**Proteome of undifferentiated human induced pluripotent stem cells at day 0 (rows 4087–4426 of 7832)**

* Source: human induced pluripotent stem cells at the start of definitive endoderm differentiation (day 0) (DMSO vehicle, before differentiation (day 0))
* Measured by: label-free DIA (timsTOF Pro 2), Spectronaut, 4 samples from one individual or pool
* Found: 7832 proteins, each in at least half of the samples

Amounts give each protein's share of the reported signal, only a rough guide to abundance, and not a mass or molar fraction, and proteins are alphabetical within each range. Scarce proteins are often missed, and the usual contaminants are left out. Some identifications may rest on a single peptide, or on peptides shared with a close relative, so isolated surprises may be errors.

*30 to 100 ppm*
gene,accession,description
ABCC1,P33527,Multidrug resistance-associated protein 1
ABCC11,Q96J66,ATP-binding cassette sub-family C member 11
ABLIM1,O14639,Actin-binding LIM protein 1
ACOT8,O14734,Acyl-coenzyme A thioesterase 8
ADAM17,P78536,Disintegrin and metalloproteinase domain-containing protein 17
AKAP13,Q12802,A-kinase anchor protein 13
AKT1,P31749,RAC-alpha serine/threonine-protein kinase
ALG9,Q9H6U8,"Alpha-1,2-mannosyltransferase ALG9"
AMFR,Q9UKV5,E3 ubiquitin-protein ligase AMFR
AMZ2,Q86W34,Archaemetzincin-2
ANAPC7,Q9UJX3,Anaphase-promoting complex subunit 7
ANXA1,P04083,Annexin A1
ARGLU1,Q9NWB6,Arginine and glutamate-rich protein 1
ARHGAP19,Q14CB8,Rho GTPase-activating protein 19
ARHGEF26,Q96DR7,Rho guanine nucleotide exchange factor 26
ARID1B,Q8NFD5,AT-rich interactive domain-containing protein 1B
ARMCX1,Q9P291,Armadillo repeat-containing X-linked protein 1
ARSK,Q6UWY0,Arylsulfatase K
AS3MT,Q9HBK9,Arsenite methyltransferase
ATG101,Q9BSB4,Autophagy-related protein 101
ATG5,Q9H1Y0,Autophagy protein 5
AVL9,Q8NBF6,Late secretory pathway protein AVL9 homolog
BAG1,Q99933,BAG family molecular chaperone regulator 1
BAG5,Q9UL15,BAG family molecular chaperone regulator 5
BAZ1A,Q9NRL2,Bromodomain adjacent to zinc finger domain protein 1A
BCAR1,P56945,Breast cancer anti-estrogen resistance protein 1
BCAS2,O75934,Pre-mRNA-splicing factor SPF27
BCL2L1,Q07817,Bcl-2-like protein 1
BNIP1,Q12981,Vesicle transport protein SEC20
BOD1,Q96IK1,Biorientation of chromosomes in cell division protein 1
BPHL,Q86WA6,Serine hydrolase BPHL
BRMS1,Q9HCU9,Breast cancer metastasis-suppressor 1
BTAF1,O14981,TATA-binding protein-associated factor 172
BTBD10,Q9BSF8,BTB/POZ domain-containing protein 10
C1orf198,Q9H425,Uncharacterized protein C1orf198
C9orf78,Q9NZ63,Splicing factor C9orf78
CABP7,Q86V35,Calcium-binding protein 7
CAPN2,P17655,Calpain-2 catalytic subunit
CAST,P20810,Calpastatin
CCDC22,O60826,Coiled-coil domain-containing protein 22
CCDC90B,Q9GZT6,"Coiled-coil domain-containing protein 90B, mitochondrial"
CDC27,P30260,Cell division cycle protein 27 homolog
CDC42BPA,Q5VT25,Serine/threonine-protein kinase MRCK alpha
CDC42EP1,Q00587,Cdc42 effector protein 1
CEP43,O95684,Centrosomal protein 43
CERS1,P27544,Ceramide synthase 1
CERS4,Q9HA82,Ceramide synthase 4
CHID1,Q9BWS9,Chitinase domain-containing protein 1
CHMP2B,Q9UQN3,Charged multivesicular body protein 2b
CHST4,Q8NCG5,Carbohydrate sulfotransferase 4
CMIP,Q8IY22,C-Maf-inducing protein
CNKSR2,Q8WXI2,Connector enhancer of kinase suppressor of ras 2
CNOT11,Q9UKZ1,CCR4-NOT transcription complex subunit 11
COL1A2,P08123,Collagen alpha-2(I) chain
COL3A1,P02461,Collagen alpha-1(III) chain
COMMD9,Q9P000,COMM domain-containing protein 9
COQ5,Q5HYK3,"2-methoxy-6-polyprenyl-1,4-benzoquinol methylase, mitochondrial"
COX7A2L,O14548,"Cytochrome c oxidase subunit 7A2-like, mitochondrial"
CSNK1G3,Q9Y6M4,Casein kinase I isoform gamma-3
CTSA,P10619,Lysosomal protective protein
CYFIP2,Q96F07,Cytoplasmic FMR1-interacting protein 2
DAGLB,Q8NCG7,Diacylglycerol lipase-beta
DBI,P07108,Acyl-CoA-binding protein
DBT,P11182,"Lipoamide acyltransferase component of branched-chain alpha-keto acid dehydrogenase complex, mitochondrial"
DCAF16,Q9NXF7,DDB1- and CUL4-associated factor 16
DCLK1,O15075,Serine/threonine-protein kinase DCLK1
DDB2,Q92466,DNA damage-binding protein 2
DECR2,Q9NUI1,"Peroxisomal 2,4-dienoyl-CoA reductase [(3E)-enoyl-CoA-producing]"
DHTKD1,Q96HY7,2-oxoadipate dehydrogenase complex component E1
DICER1,Q9UPY3,Endoribonuclease Dicer
DNA2,P51530,DNA replication ATP-dependent helicase/nuclease DNA2
DNAJC2,Q99543,DnaJ homolog subfamily C member 2
DOCK5,Q9H7D0,Dedicator of cytokinesis protein 5
DVL3,Q92997,Segment polarity protein dishevelled homolog DVL-3
DYNLL2,Q96FJ2,"Dynein light chain 2, cytoplasmic"
EEF1AKMT2,Q5JPI9,EEF1A lysine methyltransferase 2
EEF2K,O00418,Eukaryotic elongation factor 2 kinase
EEFSEC,P57772,Selenocysteine-specific elongation factor
EMC9,Q9Y3B6,ER membrane protein complex subunit 9
EPHA2,P29317,Ephrin type-A receptor 2
EPHB2,P29323,Ephrin type-B receptor 2
EPHB4,P54760,Ephrin type-B receptor 4
ERCC3,P19447,General transcription and DNA repair factor IIH helicase/translocase subunit XPB
ERICH1,Q86X53,Glutamate-rich protein 1
ERMP1,Q7Z2K6,Endoplasmic reticulum metallopeptidase 1
EXOG,Q9Y2C4,"Nuclease EXOG, mitochondrial"
EXTL2,Q9UBQ6,Exostosin-like 2
F8A1,P23610,40-kDa huntingtin-associated protein
FABP3,P05413,"Fatty acid-binding protein, heart"
FAM118B,Q9BPY3,Protein FAM118B
FAM83D,Q9H4H8,Protein FAM83D
FBLIM1,Q8WUP2,Filamin-binding LIM protein 1
FBN2,P35556,Fibrillin-2
FBRSL1,Q9HCM7,Fibrosin-1-like protein
FBXL12,Q9NXK8,F-box/LRR-repeat protein 12
FBXO2,Q9UK22,F-box only protein 2
FBXO7,Q9Y3I1,F-box only protein 7
FGD4,Q96M96,"FYVE, RhoGEF and PH domain-containing protein 4"
FGFR2,P21802,Fibroblast growth factor receptor 2
FOCAD,Q5VW36,Focadhesin
FREM2,Q5SZK8,FRAS1-related extracellular matrix protein 2
FXN,Q16595,"Frataxin, mitochondrial"
FZD5,Q13467,Frizzled-5
GABARAPL2,P60520,Gamma-aminobutyric acid receptor-associated protein-like 2
GABPB1,Q06547,GA-binding protein subunit beta-1
GATB,O75879,"Glutamyl-tRNA(Gln) amidotransferase subunit B, mitochondrial"
GATM,P50440,"Glycine amidinotransferase, mitochondrial"
GDAP1,Q8TB36,Ganglioside-induced differentiation-associated protein 1
GFM2,Q969S9,"Ribosome-releasing factor 2, mitochondrial"
GIPC1,O14908,PDZ domain-containing protein GIPC1
GLMP,Q8WWB7,Glycosylated lysosomal membrane protein
GLT8D1,Q68CQ7,Glycosyltransferase 8 domain-containing protein 1
GMEB2,Q9UKD1,Glucocorticoid modulatory element-binding protein 2
GOLGA5,Q8TBA6,Golgin subfamily A member 5
GRM1,Q13255,Metabotropic glutamate receptor 1
GSK3A,P49840,Glycogen synthase kinase-3 alpha
GSTK1,Q9Y2Q3,Glutathione S-transferase kappa 1
HAPLN3,Q96S86,Hyaluronan and proteoglycan link protein 3
HAUS5,O94927,HAUS augmin-like complex subunit 5
HDAC1,Q13547,Histone deacetylase 1
HERC5,Q9UII4,E3 ISG15--protein ligase HERC5
HIF1AN,Q9NWT6,Hypoxia-inducible factor 1-alpha inhibitor
HIRA,P54198,Protein HIRA
HMG20B,Q9P0W2,SWI/SNF-related matrix-associated actin-dependent regulator of chromatin subfamily E member 1-related
HOOK3,Q86VS8,Protein Hook homolog 3
HPS6,Q86YV9,BLOC-2 complex member HPS6
HSF1,Q00613,Heat shock factor protein 1
HSP90AB4P,Q58FF6,Putative heat shock protein HSP 90-beta 4
HSPG2,P98160,Basement membrane-specific heparan sulfate proteoglycan core protein
HYCC1,Q9BYI3,Hyccin
HYPK,Q9NX55,Huntingtin-interacting protein K
IKBKB,O14920,Inhibitor of nuclear factor kappa-B kinase subunit beta
INF2,Q27J81,Inverted formin-2
INO80C,Q6PI98,INO80 complex subunit C
INTS10,Q9NVR2,Integrator complex subunit 10
INTS7,Q9NVH2,Integrator complex subunit 7
INTS9,Q9NV88,Integrator complex subunit 9
IPO11,Q9UI26,Importin-11
IPO8,O15397,Importin-8
ITM2B,Q9Y287,Integral membrane protein 2B
JPH1,Q9HDC5,Junctophilin-1
KANSL3,Q9P2N6,KAT8 regulatory NSL complex subunit 3
KCTD12,Q96CX2,BTB/POZ domain-containing protein KCTD12
KDM4B,O94953,Lysine-specific demethylase 4B
KDM4C,Q9H3R0,Lysine-specific demethylase 4C
KDM6A,O15550,Lysine-specific demethylase 6A
KIF21A,Q7Z4S6,Kinesin-like protein KIF21A
KIF23,Q02241,Kinesin-like protein KIF23
KIF24,Q5T7B8,Kinesin-like protein KIF24
KIF4A,O95239,Chromosome-associated kinesin KIF4A
KIFC3,Q9BVG8,Kinesin-like protein KIFC3
KLHDC4,Q8TBB5,Kelch domain-containing protein 4
KMT2A,Q03164,Histone-lysine N-methyltransferase 2A
KRAS,P01116,GTPase KRas
KRR1,Q13601,KRR1 small subunit processome component homolog
KSR1,Q8IVT5,Kinase suppressor of Ras 1
L3MBTL2,Q969R5,Lethal(3)malignant brain tumor-like protein 2
LAMA1,P25391,Laminin subunit alpha-1
LAMA5,O15230,Laminin subunit alpha-5
LIMK1,P53667,LIM domain kinase 1
LINGO1,Q96FE5,Leucine-rich repeat and immunoglobulin-like domain-containing nogo receptor-interacting protein 1
LRRC41,Q15345,Leucine-rich repeat-containing protein 41
LRRFIP2,Q9Y608,Leucine-rich repeat flightless-interacting protein 2
LZIC,Q8WZA0,Protein LZIC
LZTFL1,Q9NQ48,Leucine zipper transcription factor-like protein 1
MAPRE2,Q15555,Microtubule-associated protein RP/EB family member 2
MAPRE3,Q9UPY8,Microtubule-associated protein RP/EB family member 3
MAU2,Q9Y6X3,MAU2 chromatid cohesion factor homolog
MBOAT7,Q96N66,Membrane-bound acylglycerophosphatidylinositol O-acyltransferase MBOAT7
MCL1,Q07820,Induced myeloid leukemia cell differentiation protein Mcl-1
MED12,Q93074,Mediator of RNA polymerase II transcription subunit 12
MED17,Q9NVC6,Mediator of RNA polymerase II transcription subunit 17
MED24,O75448,Mediator of RNA polymerase II transcription subunit 24
MED25,Q71SY5,Mediator of RNA polymerase II transcription subunit 25
MFSD3,Q96ES6,Major facilitator superfamily domain-containing protein 3
MIEF1,L0R8F8,Mitochondrial ribosome and complex I assembly factor AltMIEF1
MMGT1,Q8N4V1,ER membrane protein complex subunit 5
MOB2,Q70IA6,MOB kinase activator 2
MOB4,Q9Y3A3,MOB-like protein phocein
MRPL16,Q9NX20,Large ribosomal subunit protein uL16m
MRPL19,P49406,Large ribosomal subunit protein bL19m
MRPL32,Q9BYC8,Large ribosomal subunit protein bL32m
MRPL34,Q9BQ48,Large ribosomal subunit protein bL34m
MRPL55,Q7Z7F7,Large ribosomal subunit protein mL55
MRPS18B,Q9Y676,Small ribosomal subunit protein mS40
MTPAP,Q9NVV4,"Poly(A) RNA polymerase, mitochondrial"
MUTYH,Q9UIF7,Adenine DNA glycosylase
MZT2B/MZT2A,Q6NZ67,Mitotic-spindle organizing protein 2B
NAA38,Q9BRA0,"N-alpha-acetyltransferase 38, NatC auxiliary subunit"
NABP2,Q9BQ15,SOSS complex subunit B1
NADK2,Q4G0N4,"NAD kinase 2, mitochondrial"
NAV1,Q8NEY1,Neuron navigator 1
NCK2,O43639,Cytoplasmic protein NCK2
NDUFA7,O95182,NADH dehydrogenase [ubiquinone] 1 alpha subcomplex subunit 7
NDUFAF1,Q9Y375,"Complex I intermediate-associated protein 30, mitochondrial"
NDUFAF4,Q9P032,NADH dehydrogenase [ubiquinone] 1 alpha subcomplex assembly factor 4
NDUFC2,O95298,NADH dehydrogenase [ubiquinone] 1 subunit C2
NELFB,Q8WX92,Negative elongation factor B
NEMP1,O14524,Nuclear envelope integral membrane protein 1
NFYB,P25208,Nuclear transcription factor Y subunit beta
NOTCH3,Q9UM47,Neurogenic locus notch homolog protein 3
NSUN5,Q96P11,28S rRNA (cytosine-C(5))-methyltransferase
ODR4,Q5SWX8,Protein odr-4 homolog
OLFML3,Q9NRN5,Olfactomedin-like protein 3
ORMDL1,Q9P0S3,ORM1-like protein 1
OSTM1,Q86WC4,Osteopetrosis-associated transmembrane protein 1
OTUD4,Q01804,OTU domain-containing protein 4
P0DOX5,P0DOX5,Immunoglobulin gamma-1 heavy chain
P3H4,Q92791,Endoplasmic reticulum protein SC65
P4HA2,O15460,Prolyl 4-hydroxylase subunit alpha-2
PACS1,Q6VY07,Phosphofurin acidic cluster sorting protein 1
PALM2AKAP2,Q9Y2D5,PALM2-AKAP2 fusion protein
PAM16,Q9Y3D7,Mitochondrial import inner membrane translocase subunit TIM16
PANK2,Q9BZ23,"Pantothenate kinase 2, mitochondrial"
PANK4,Q9NVE7,4'-phosphopantetheine phosphatase
PAXX,Q9BUH6,Protein PAXX
PBX2,P40425,Pre-B-cell leukemia transcription factor 2
PCBP4,P57723,Poly(rC)-binding protein 4
PDE4DIP,Q5VU43,Myomegalin
PDRG1,Q9NUG6,p53 and DNA damage-regulated protein 1
PDZRN3,Q9UPQ7,E3 ubiquitin-protein ligase PDZRN3
PEG10,Q86TG7,Retrotransposon-derived protein PEG10
PEX3,P56589,Peroxisomal biogenesis factor 3
PLAAT3,P53816,Phospholipase A and acyltransferase 3
PLEKHA1,Q9HB21,Pleckstrin homology domain-containing family A member 1
PLEKHG2,Q9H7P9,Pleckstrin homology domain-containing family G member 2
PLPP3,O14495,Phospholipid phosphatase 3
PLSCR1,O15162,Phospholipid scramblase 1
PNPLA6,Q8IY17,Patatin-like phospholipase domain-containing protein 6
POLD2,P49005,DNA polymerase delta subunit 2
POLE2,P56282,DNA polymerase epsilon subunit 2
POLR3B,Q9NW08,DNA-directed RNA polymerase III subunit RPC2
PPHLN1,Q8NEY8,Periphilin-1
PPIL4,Q8WUA2,Peptidyl-prolyl cis-trans isomerase-like 4
PPP1R8,Q12972,Nuclear inhibitor of protein phosphatase 1
PRAF2,O60831,PRA1 family protein 2
PRDM14,Q9GZV8,PR domain zinc finger protein 14
PRKCD,Q05655,Protein kinase C delta type
PRKD1,Q15139,Serine/threonine-protein kinase D1
PRPH,P41219,Peripherin
PTCD1,O75127,"Pentatricopeptide repeat-containing protein 1, mitochondrial"
PTGIS,Q16647,Prostacyclin synthase
PTPN6,P29350,Tyrosine-protein phosphatase non-receptor type 6
PTPRS,Q13332,Receptor-type tyrosine-protein phosphatase S
PTPRZ1,P23471,Receptor-type tyrosine-protein phosphatase zeta
Q6ZSR9,Q6ZSR9,Uncharacterized protein FLJ45252
QRSL1,Q9H0R6,"Glutamyl-tRNA(Gln) amidotransferase subunit A, mitochondrial"
R3HCC1,Q9Y3T6,R3H and coiled-coil domain-containing protein 1
RAB11A,P62491,Ras-related protein Rab-11A
RAB39A,Q14964,Ras-related protein Rab-39A
RALGPS2,Q86X27,Ras-specific guanine nucleotide-releasing factor RalGPS2
RANBP10,Q6VN20,Ran-binding protein 10
RAPH1,Q70E73,Ras-associated and pleckstrin homology domains-containing protein 1
RARRES2,Q99969,Retinoic acid receptor responder protein 2
RBM6,P78332,RNA-binding protein 6
RBMX2,Q9Y388,"RNA-binding motif protein, X-linked 2"
RBSN,Q9H1K0,Rabenosyn-5
RCC1L,Q96I51,RCC1-like G exchanging factor-like protein
RCE1,Q9Y256,CAAX prenyl protease 2
REEP5,Q00765,Receptor expression-enhancing protein 5
RERE,Q9P2R6,Arginine-glutamic acid dipeptide repeats protein
RFC1,P35251,Replication factor C subunit 1
RHPN2,Q8IUC4,Rhophilin-2
RNF213,Q63HN8,E3 ubiquitin-protein ligase RNF213
RNPC3,Q96LT9,RNA-binding region-containing protein 3
RP2,O75695,Protein XRP2
RSBN1,Q5VWQ0,Lysine-specific demethylase 9
RUSF1,Q96GQ5,RUS family member 1
S100A16,Q96FQ6,Protein S100-A16
SAR1B,Q9Y6B6,Small COPII coat GTPase SAR1B
SBNO2,Q9Y2G9,Protein strawberry notch homolog 2
SCAMP2,O15127,Secretory carrier-associated membrane protein 2
SCAP,Q12770,Sterol regulatory element-binding protein cleavage-activating protein
SDC1,P18827,Syndecan-1
SDHD,O14521,"Succinate dehydrogenase [ubiquinone] cytochrome b small subunit, mitochondrial"
SENP6,Q9GZR1,Sentrin-specific protease 6
SETDB1,Q15047,Histone-lysine N-methyltransferase SETDB1
SH3BGRL2,Q9UJC5,SH3 domain-binding glutamic acid-rich-like protein 2
SH3BP1,Q9Y3L3,SH3 domain-binding protein 1
SHCBP1,Q8NEM2,SHC SH2 domain-binding protein 1
SKA1,Q96BD8,SKA complex subunit 1
SLC12A2,P55011,Solute carrier family 12 member 2
SLC12A9,Q9BXP2,Solute carrier family 12 member 9
SLC27A4,Q6P1M0,Long-chain fatty acid transport protein 4
SLMAP,Q14BN4,Sarcolemmal membrane-associated protein
SNX30,Q5VWJ9,Sorting nexin-30
SRA1,Q9HD15,Steroid receptor RNA activator 1
SRSF2,Q01130,Serine/arginine-rich splicing factor 2
STARD7,Q9NQZ5,"StAR-related lipid transfer protein 7, mitochondrial"
STX16,O14662,Syntaxin-16
SURF1,Q15526,Surfeit locus protein 1
TAF6,P49848,Transcription initiation factor TFIID subunit 6
TAF8,Q7Z7C8,Transcription initiation factor TFIID subunit 8
TASOR,Q9UK61,Protein TASOR
TATDN1,Q6P1N9,Deoxyribonuclease TATDN1
TCAF1,Q9Y4C2,TRPM8 channel-associated factor 1
TCEA2,Q15560,Transcription elongation factor A protein 2
TDRD3,Q9H7E2,Tudor domain-containing protein 3
TEC,P42680,Tyrosine-protein kinase Tec
TFAP2C,Q92754,Transcription factor AP-2 gamma
THTPA,Q9BU02,Thiamine-triphosphatase
TMEM102,Q8N9M5,Transmembrane protein 102
TMEM63B,Q5T3F8,Mechanosensitive cation channel TMEM63B
TPBG,Q13641,Trophoblast glycoprotein
TRAPPC12,Q8WVT3,Trafficking protein particle complex subunit 12
TRAPPC2L,Q9UL33,Trafficking protein particle complex subunit 2-like protein
TRAPPC6B,Q86SZ2,Trafficking protein particle complex subunit 6B
TRIM11,Q96F44,E3 ubiquitin-protein ligase TRIM11
TRMT2A,Q8IZ69,tRNA (uracil-5-)-methyltransferase homolog A
TRMT61A,Q96FX7,tRNA (adenine(58)-N(1))-methyltransferase catalytic subunit TRMT61A
TSR2,Q969E8,Pre-rRNA-processing protein TSR2 homolog
TTF2,Q9UNY4,Transcription termination factor 2
TTK,P33981,Dual specificity protein kinase TTK
TUBGCP3,Q96CW5,Gamma-tubulin complex component 3
TXNDC15,Q96J42,Thioredoxin domain-containing protein 15
TYW5,A2RUC4,tRNA wybutosine-synthesizing protein 5
UNC50,Q53HI1,Protein unc-50 homolog
USP42,Q9H9J4,Ubiquitin carboxyl-terminal hydrolase 42
UST,Q9Y2C2,Uronyl 2-sulfotransferase
VARS2,Q5ST30,"Valine--tRNA ligase, mitochondrial"
VMP1,Q96GC9,Vacuole membrane protein 1
VPS39,Q96JC1,Vam6/Vps39-like protein
WDR55,Q9H6Y2,WD repeat-containing protein 55
WRNIP1,Q96S55,ATPase WRNIP1
XIAP,P98170,E3 ubiquitin-protein ligase XIAP
YEATS2,Q9ULM3,YEATS domain-containing protein 2
YIPF3,Q9GZM5,Protein YIPF3
ZC2HC1A,Q96GY0,Zinc finger C2HC domain-containing protein 1A
ZC3H11A,O75152,Zinc finger CCCH domain-containing protein 11A
ZC3H18,Q86VM9,Zinc finger CCCH domain-containing protein 18
ZC3H3,Q8IXZ2,Zinc finger CCCH domain-containing protein 3
ZCCHC9,Q8N567,Zinc finger CCHC domain-containing protein 9
ZDHHC13,Q8IUH4,Palmitoyltransferase ZDHHC13
ZFC3H1,O60293,Zinc finger C3H1 domain-containing protein
ZMYM4,Q5VZL5,Zinc finger MYM-type protein 4
ZNF280C,Q8ND82,Zinc finger protein 280C
ZNF346,Q9UL40,Zinc finger protein 346
ZNF48,Q96MX3,Zinc finger protein 48
ZNF687,Q8N1G0,Zinc finger protein 687
ZNHIT3,Q15649,Zinc finger HIT domain-containing protein 3